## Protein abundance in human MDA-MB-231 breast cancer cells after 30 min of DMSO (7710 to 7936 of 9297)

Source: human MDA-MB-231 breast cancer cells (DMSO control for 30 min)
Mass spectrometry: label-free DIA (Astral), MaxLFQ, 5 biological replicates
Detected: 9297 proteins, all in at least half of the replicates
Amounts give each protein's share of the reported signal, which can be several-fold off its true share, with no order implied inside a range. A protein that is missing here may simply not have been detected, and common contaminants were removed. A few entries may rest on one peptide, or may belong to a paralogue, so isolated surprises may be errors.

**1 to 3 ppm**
{"Gene": "ABCA3", "Protein": "Phospholipid-transporting ATPase ABCA3"}
{"Gene": "ABCC5", "Protein": "ATP-binding cassette sub-family C member 5"}
{"Gene": "ACAD10", "Protein": "Acyl-CoA dehydrogenase family member 10"}
{"Gene": "ACBD4", "Protein": "Acyl-CoA-binding domain-containing protein 4"}
{"Gene": "ACTG1", "Protein": "Actin, cytoplasmic 2"}
{"Gene": "AFMID", "Protein": "Kynurenine formamidase"}
{"Gene": "AGPAT4", "Protein": "1-acyl-sn-glycerol-3-phosphate acyltransferase delta"}
{"Gene": "ANGEL2", "Protein": "Protein angel homolog 2"}
{"Gene": "ANKRD11", "Protein": "Ankyrin repeat domain-containing protein 11"}
{"Gene": "AP4S1", "Protein": "AP-4 complex subunit sigma-1"}
{"Gene": "APBA3", "Protein": "Amyloid-beta A4 precursor protein-binding family A member 3"}
{"Gene": "APLF", "Protein": "Aprataxin and PNK-like factor"}
{"Gene": "ARL5A", "Protein": "ADP-ribosylation factor-like protein 5A"}
{"Gene": "ASXL1", "Protein": "Polycomb group protein ASXL1"}
{"Gene": "ATP13A2", "Protein": "Polyamine-transporting ATPase 13A2"}
{"Gene": "BRCA2", "Protein": "Breast cancer type 2 susceptibility protein"}
{"Gene": "BTBD2", "Protein": "BTB/POZ domain-containing protein 2"}
{"Gene": "BTN3A2", "Protein": "Butyrophilin subfamily 3 member A2"}
{"Gene": "C3orf33", "Protein": "Protein C3orf33"}
{"Gene": "C4orf46", "Protein": "Renal cancer differentiation gene 1 protein"}
{"Gene": "CASP8AP2", "Protein": "CASP8-associated protein 2"}
{"Gene": "CBX6", "Protein": "Chromobox protein homolog 6"}
{"Gene": "CCDC138", "Protein": "Coiled-coil domain-containing protein 138"}
{"Gene": "CCDC190", "Protein": "Coiled-coil domain-containing protein 190"}
{"Gene": "CCDC61", "Protein": "Centrosomal protein CCDC61"}
{"Gene": "CDC25B", "Protein": "M-phase inducer phosphatase 2"}
{"Gene": "CDCA4", "Protein": "Cell division cycle-associated protein 4"}
{"Gene": "CDKN3", "Protein": "Cyclin-dependent kinase inhibitor 3"}
{"Gene": "CENPL", "Protein": "Centromere protein L"}
{"Gene": "CEP112", "Protein": "Centrosomal protein of 112 kDa"}
{"Gene": "CFAP410", "Protein": "Cilia- and flagella-associated protein 410"}
{"Gene": "CHD9", "Protein": "Chromodomain-helicase-DNA-binding protein 9"}
{"Gene": "CHST12", "Protein": "Carbohydrate sulfotransferase 12"}
{"Gene": "CHST15", "Protein": "Carbohydrate sulfotransferase 15"}
{"Gene": "CLDN2", "Protein": "Claudin-2"}
{"Gene": "CLK4", "Protein": "Dual specificity protein kinase CLK4"}
{"Gene": "CLTCL1", "Protein": "Clathrin heavy chain 2"}
{"Gene": "CMTM4", "Protein": "CKLF-like MARVEL transmembrane domain-containing protein 4"}
{"Gene": "CNST", "Protein": "Consortin"}
{"Gene": "CNTROB", "Protein": "Centrobin"}
{"Gene": "COL8A1", "Protein": "Collagen alpha-1(VIII) chain"}
{"Gene": "COQ4", "Protein": "Ubiquinone biosynthesis protein COQ4 homolog, mitochondrial"}
{"Gene": "COX8A", "Protein": "Cytochrome c oxidase subunit 8A, mitochondrial"}
{"Gene": "CRACD", "Protein": "Capping protein-inhibiting regulator of actin dynamics"}
{"Gene": "CST7", "Protein": "Cystatin-F"}
{"Gene": "CTDNEP1", "Protein": "CTD nuclear envelope phosphatase 1"}
{"Gene": "CUEDC1", "Protein": "CUE domain-containing protein 1"}
{"Gene": "D2HGDH", "Protein": "D-2-hydroxyglutarate dehydrogenase, mitochondrial"}
{"Gene": "DDX11", "Protein": "ATP-dependent DNA helicase DDX11"}
{"Gene": "DNAJC24", "Protein": "DnaJ homolog subfamily C member 24"}
{"Gene": "DPP8", "Protein": "Dipeptidyl peptidase 8"}
{"Gene": "DPY19L4", "Protein": "Probable C-mannosyltransferase DPY19L4"}
{"Gene": "DRAM2", "Protein": "DNA damage-regulated autophagy modulator protein 2"}
{"Gene": "DSC2", "Protein": "Desmocollin-2"}
{"Gene": "DTWD1", "Protein": "tRNA-uridine aminocarboxypropyltransferase 1"}
{"Gene": "DTWD2", "Protein": "tRNA-uridine aminocarboxypropyltransferase 2"}
{"Gene": "DUSP10", "Protein": "Dual specificity protein phosphatase 10"}
{"Gene": "EAF1", "Protein": "ELL-associated factor 1"}
{"Gene": "ENDOV", "Protein": "Endonuclease V"}
{"Gene": "ENGASE", "Protein": "Cytosolic endo-beta-N-acetylglucosaminidase"}
{"Gene": "EPHA4", "Protein": "Ephrin type-A receptor 4"}
{"Gene": "EPHX2", "Protein": "Bifunctional epoxide hydrolase 2"}
{"Gene": "ERN1", "Protein": "Serine/threonine-protein kinase/endoribonuclease IRE1"}
{"Gene": "ETV3", "Protein": "ETS translocation variant 3"}
{"Gene": "EVA1A", "Protein": "Protein eva-1 homolog A"}
{"Gene": "FAM204A", "Protein": "Protein FAM204A"}
{"Gene": "FAM76A", "Protein": "Protein FAM76A"}
{"Gene": "FASTK", "Protein": "Fas-activated serine/threonine kinase"}
{"Gene": "FASTKD1", "Protein": "FAST kinase domain-containing protein 1, mitochondrial"}
{"Gene": "FGD1", "Protein": "FYVE, RhoGEF and PH domain-containing protein 1"}
{"Gene": "FHOD3", "Protein": "FH1/FH2 domain-containing protein 3"}
{"Gene": "FOXJ2", "Protein": "Forkhead box protein J2"}
{"Gene": "FRAS1", "Protein": "Extracellular matrix organizing protein FRAS1"}
{"Gene": "GABPB2", "Protein": "GA-binding protein subunit beta-2"}
{"Gene": "GANC", "Protein": "Neutral alpha-glucosidase C"}
{"Gene": "GON4L", "Protein": "GON-4-like protein"}
{"Gene": "GPAM", "Protein": "Glycerol-3-phosphate acyltransferase 1, mitochondrial"}
{"Gene": "GPR39", "Protein": "G-protein coupled receptor 39"}
{"Gene": "GTF2H2C", "Protein": "General transcription factor IIH subunit 2-like protein"}
{"Gene": "HERC1", "Protein": "Probable E3 ubiquitin-protein ligase HERC1"}
{"Gene": "HIVEP2", "Protein": "Transcription factor HIVEP2"}
{"Gene": "HLA-F", "Protein": "HLA class I histocompatibility antigen, alpha chain F"}
{"Gene": "HMGCR", "Protein": "3-hydroxy-3-methylglutaryl-coenzyme A reductase"}
{"Gene": "IBTK", "Protein": "Inhibitor of Bruton tyrosine kinase"}
{"Gene": "ICE2", "Protein": "Little elongation complex subunit 2"}
{"Gene": "IDNK", "Protein": "Probable gluconokinase"}
{"Gene": "IFNAR1", "Protein": "Interferon alpha/beta receptor 1"}
{"Gene": "IKZF5", "Protein": "Zinc finger protein Pegasus"}
{"Gene": "IL13RA1", "Protein": "Interleukin-13 receptor subunit alpha-1"}
{"Gene": "IPMK", "Protein": "Inositol polyphosphate multikinase"}
{"Gene": "IRAK2", "Protein": "Interleukin-1 receptor-associated kinase-like 2"}
{"Gene": "JADE2", "Protein": "E3 ubiquitin-protein ligase Jade-2"}
{"Gene": "JMJD4", "Protein": "2-oxoglutarate and iron-dependent oxygenase JMJD4"}
{"Gene": "KANSL3", "Protein": "KAT8 regulatory NSL complex subunit 3"}
{"Gene": "KBTBD6", "Protein": "Kelch repeat and BTB domain-containing protein 6"}
{"Gene": "LCORL", "Protein": "Ligand-dependent nuclear receptor corepressor-like protein"}
{"Gene": "LIF", "Protein": "Leukemia inhibitory factor"}
{"Gene": "LNX2", "Protein": "Ligand of Numb protein X 2"}
{"Gene": "MAP3K11", "Protein": "Mitogen-activated protein kinase kinase kinase 11"}
{"Gene": "MAPK12", "Protein": "Mitogen-activated protein kinase 12"}
{"Gene": "MAPKBP1", "Protein": "Mitogen-activated protein kinase-binding protein 1"}
{"Gene": "MAPT", "Protein": "Microtubule-associated protein tau"}
{"Gene": "MBD4", "Protein": "Methyl-CpG-binding domain protein 4"}
{"Gene": "MCOLN1", "Protein": "Mucolipin-1"}
{"Gene": "MIER3", "Protein": "Mesoderm induction early response protein 3"}
{"Gene": "MLLT6", "Protein": "Protein AF-17"}
{"Gene": "MMP15", "Protein": "Matrix metalloproteinase-15"}
{"Gene": "MOSPD1", "Protein": "Motile sperm domain-containing protein 1"}
{"Gene": "MRM2", "Protein": "rRNA methyltransferase 2, mitochondrial"}
{"Gene": "MSL1", "Protein": "Male-specific lethal 1 homolog"}
{"Gene": "MTARC1", "Protein": "Mitochondrial amidoxime-reducing component 1"}
{"Gene": "MVB12B", "Protein": "Multivesicular body subunit 12B"}
{"Gene": "NAPB", "Protein": "Beta-soluble NSF attachment protein"}
{"Gene": "NCOA1", "Protein": "Nuclear receptor coactivator 1"}
{"Gene": "NEGR1", "Protein": "Neuronal growth regulator 1"}
{"Gene": "NSD1", "Protein": "Histone-lysine N-methyltransferase, H3 lysine-36 specific"}
{"Gene": "P2RX4", "Protein": "P2X purinoceptor 4"}
{"Gene": "PAFAH2", "Protein": "Platelet-activating factor acetylhydrolase 2, cytoplasmic"}
{"Gene": "PARP3", "Protein": "Protein mono-ADP-ribosyltransferase PARP3"}
{"Gene": "PDE5A", "Protein": "cGMP-specific 3',5'-cyclic phosphodiesterase"}
{"Gene": "PDGFRB", "Protein": "Platelet-derived growth factor receptor beta"}
{"Gene": "PEX12", "Protein": "Peroxisome assembly protein 12"}
{"Gene": "PHETA1", "Protein": "Sesquipedalian-1"}
{"Gene": "PIAS4", "Protein": "E3 SUMO-protein ligase PIAS4"}
{"Gene": "PIK3CD", "Protein": "Phosphatidylinositol 4,5-bisphosphate 3-kinase catalytic subunit delta isoform"}
{"Gene": "PITPNC1", "Protein": "Cytoplasmic phosphatidylinositol transfer protein 1"}
{"Gene": "PLA2G4A", "Protein": "Cytosolic phospholipase A2"}
{"Gene": "PLEKHM1", "Protein": "Pleckstrin homology domain-containing family M member 1"}
{"Gene": "PLEKHS1", "Protein": "Pleckstrin homology domain-containing family S member 1"}
{"Gene": "PLXND1", "Protein": "Plexin-D1"}
{"Gene": "PMAIP1", "Protein": "Phorbol-12-myristate-13-acetate-induced protein 1"}
{"Gene": "POLR2F", "Protein": "DNA-directed RNA polymerases I, II, and III subunit RPABC2"}
{"Gene": "POLR3G", "Protein": "DNA-directed RNA polymerase III subunit RPC7"}
{"Gene": "POMT2", "Protein": "Protein O-mannosyl-transferase 2"}
{"Gene": "PRIMPOL", "Protein": "DNA-directed primase/polymerase protein"}
{"Gene": "PRKAR2B", "Protein": "cAMP-dependent protein kinase type II-beta regulatory subunit"}
{"Gene": "PRR14L", "Protein": "Protein PRR14L"}
{"Gene": "PSRC1", "Protein": "Proline/serine-rich coiled-coil protein 1"}
{"Gene": "PTPDC1", "Protein": "Protein tyrosine phosphatase domain-containing protein 1"}
{"Gene": "PWWP2A", "Protein": "PWWP domain-containing protein 2A"}
{"Gene": "PXDC1", "Protein": "PX domain-containing protein 1"}
{"Gene": "RC3H2", "Protein": "Roquin-2"}
{"Gene": "REEP2", "Protein": "Receptor expression-enhancing protein 2"}
{"Gene": "REX1BD", "Protein": "Required for excision 1-B domain-containing protein"}
{"Gene": "RGN", "Protein": "Regucalcin"}
{"Gene": "RILP", "Protein": "Rab-interacting lysosomal protein"}
{"Gene": "RLIM", "Protein": "E3 ubiquitin-protein ligase RLIM"}
{"Gene": "RNF135", "Protein": "E3 ubiquitin-protein ligase RNF135"}
{"Gene": "RNF141", "Protein": "RING finger protein 141"}
{"Gene": "RNF146", "Protein": "E3 ubiquitin-protein ligase RNF146"}
{"Gene": "RNF24", "Protein": "RING finger protein 24"}
{"Gene": "ROGDI", "Protein": "Protein rogdi homolog"}
{"Gene": "RPGR", "Protein": "X-linked retinitis pigmentosa GTPase regulator"}
{"Gene": "RTN2", "Protein": "Reticulon-2"}
{"Gene": "S100A14", "Protein": "Protein S100-A14"}
{"Gene": "SAPCD2", "Protein": "Suppressor APC domain-containing protein 2"}
{"Gene": "SDCCAG8", "Protein": "Serologically defined colon cancer antigen 8"}
{"Gene": "SELPLG", "Protein": "P-selectin glycoprotein ligand 1"}
{"Gene": "SENP8", "Protein": "Sentrin-specific protease 8"}
{"Gene": "SEPTIN5", "Protein": "Septin-5"}
{"Gene": "SERPINA10", "Protein": "Protein Z-dependent protease inhibitor"}
{"Gene": "SESTD1", "Protein": "SEC14 domain and spectrin repeat-containing protein 1"}
{"Gene": "SGK3", "Protein": "Serine/threonine-protein kinase Sgk3"}
{"Gene": "SIMC1", "Protein": "SUMO-interacting motif-containing protein 1"}
{"Gene": "SIVA1", "Protein": "Apoptosis regulatory protein Siva"}
{"Gene": "SLC19A2", "Protein": "Thiamine transporter 1"}
{"Gene": "SLC25A44", "Protein": "Solute carrier family 25 member 44"}
{"Gene": "SLC25A51", "Protein": "Mitochondrial nicotinamide adenine dinucleotide transporter SLC25A51"}
{"Gene": "SLC35B3", "Protein": "Adenosine 3'-phospho 5'-phosphosulfate transporter 2"}
{"Gene": "SLC35G2", "Protein": "Solute carrier family 35 member G2"}
{"Gene": "SLC41A1", "Protein": "Solute carrier family 41 member 1"}
{"Gene": "SLC46A1", "Protein": "Proton-coupled folate transporter"}
{"Gene": "SMAD1", "Protein": "Mothers against decapentaplegic homolog 1"}
{"Gene": "SMPDL3A", "Protein": "Cyclic GMP-AMP phosphodiesterase SMPDL3A"}
{"Gene": "SNAP91", "Protein": "Clathrin coat assembly protein AP180"}
{"Gene": "SNRNP35", "Protein": "U11/U12 small nuclear ribonucleoprotein 35 kDa protein"}
{"Gene": "SPHK2", "Protein": "Sphingosine kinase 2"}
{"Gene": "SRF", "Protein": "Serum response factor"}
{"Gene": "SS18L2", "Protein": "SS18-like protein 2"}
{"Gene": "STN1", "Protein": "CST complex subunit STN1"}
{"Gene": "TBC1D31", "Protein": "TBC1 domain family member 31"}
{"Gene": "TBCK", "Protein": "TBC domain-containing protein kinase-like protein"}
{"Gene": "TCF19", "Protein": "Transcription factor 19"}
{"Gene": "TEN1", "Protein": "CST complex subunit TEN1"}
{"Gene": "THEMIS2", "Protein": "Protein THEMIS2"}
{"Gene": "TINAGL1", "Protein": "Tubulointerstitial nephritis antigen-like"}
{"Gene": "TMEM102", "Protein": "Transmembrane protein 102"}
{"Gene": "TMEM131L", "Protein": "Transmembrane protein 131-like"}
{"Gene": "TMEM135", "Protein": "Transmembrane protein 135"}
{"Gene": "TMEM177", "Protein": "Transmembrane protein 177"}
{"Gene": "TMEM186", "Protein": "Transmembrane protein 186"}
{"Gene": "TMEM50A", "Protein": "Transmembrane protein 50A"}
{"Gene": "TMEM51", "Protein": "Transmembrane protein 51"}
{"Gene": "TMEM68", "Protein": "DGAT1/2-independent enzyme synthesizing storage lipids"}
{"Gene": "TNFAIP1", "Protein": "BTB/POZ domain-containing adapter for CUL3-mediated RhoA degradation protein 2"}
{"Gene": "TNFRSF1A", "Protein": "Tumor necrosis factor receptor superfamily member 1A"}
{"Gene": "TPRA1", "Protein": "Transmembrane protein adipocyte-associated 1"}
{"Gene": "TRIM13", "Protein": "E3 ubiquitin-protein ligase TRIM13"}
{"Gene": "TRIM37", "Protein": "E3 ubiquitin-protein ligase TRIM37"}
{"Gene": "TTC28", "Protein": "Tetratricopeptide repeat protein 28"}
{"Gene": "TTC7B", "Protein": "Tetratricopeptide repeat protein 7B"}
{"Gene": "TTF1", "Protein": "Transcription termination factor 1"}
{"Gene": "TUBG2", "Protein": "Tubulin gamma-2 chain"}
{"Gene": "UBB/UBC", "Protein": "Polyubiquitin-B"}
{"Gene": "UBXN8", "Protein": "UBX domain-containing protein 8"}
{"Gene": "UNC13B", "Protein": "Protein unc-13 homolog B"}
{"Gene": "USP54", "Protein": "Ubiquitin carboxyl-terminal hydrolase 54"}
{"Gene": "VIPR1", "Protein": "Vasoactive intestinal polypeptide receptor 1"}
{"Gene": "WRN", "Protein": "Bifunctional 3'-5' exonuclease/ATP-dependent helicase WRN"}
{"Gene": "YIPF2", "Protein": "Protein YIPF2"}
{"Gene": "YY1AP1", "Protein": "YY1-associated protein 1"}
{"Gene": "ZBTB2", "Protein": "Zinc finger and BTB domain-containing protein 2"}
{"Gene": "ZBTB33", "Protein": "Transcriptional regulator Kaiso"}
{"Gene": "ZCCHC10", "Protein": "Zinc finger CCHC domain-containing protein 10"}
{"Gene": "ZDHHC9", "Protein": "Palmitoyltransferase ZDHHC9"}
{"Gene": "ZFYVE27", "Protein": "Protrudin"}
{"Gene": "ZHX2", "Protein": "Zinc fingers and homeoboxes protein 2"}
{"Gene": "ZMIZ2", "Protein": "Zinc finger MIZ domain-containing protein 2"}
{"Gene": "ZNF121", "Protein": "Zinc finger protein 121"}
{"Gene": "ZNF282", "Protein": "Zinc finger protein 282"}
{"Gene": "ZNF292", "Protein": "Zinc finger protein 292"}
{"Gene": "ZNF367", "Protein": "Zinc finger protein 367"}
{"Gene": "ZNF460", "Protein": "Zinc finger protein 460"}
{"Gene": "ZNF639", "Protein": "Zinc finger protein 639"}
{"Gene": "ZNF691", "Protein": "Zinc finger protein 691"}
{"Gene": "ZNF724", "Protein": "Zinc finger protein 724"}
{"Gene": "ZNF777", "Protein": "Zinc finger protein 777"}